**Macaca fascicularis AP3B2 – AP-3 complex subunit beta**

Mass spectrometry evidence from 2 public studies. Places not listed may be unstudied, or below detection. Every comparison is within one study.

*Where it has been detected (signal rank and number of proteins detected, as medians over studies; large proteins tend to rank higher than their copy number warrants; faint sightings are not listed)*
  cerebral cortex — rank 710 of 5300 (1 study)
  spinal cord — rank 1100 of 5200 (1 study)

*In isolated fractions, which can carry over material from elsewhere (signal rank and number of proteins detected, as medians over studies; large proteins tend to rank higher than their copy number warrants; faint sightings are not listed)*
  cerebral cortex, synaptosomes — rank 710 of 7900 (1 study)